## LOC100282864 – Copper chaperone in Zea mays [B6SPL7]

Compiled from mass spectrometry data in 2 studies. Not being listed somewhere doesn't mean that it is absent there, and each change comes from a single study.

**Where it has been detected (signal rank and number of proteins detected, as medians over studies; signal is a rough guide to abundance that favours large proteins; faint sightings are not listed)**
- leaf: no. 640 of 1500 (1 study)

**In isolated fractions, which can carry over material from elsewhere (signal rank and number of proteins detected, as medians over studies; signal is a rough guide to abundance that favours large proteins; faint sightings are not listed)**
- root, soluble fraction: no. 220 of 1100 (1 study)

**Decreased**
- leaves of popcorn maize seedlings of the osmotic-sensitive inbred line 1877-3 | PEG osmotic stress vs control in sensitive line | 1.9× (n=3)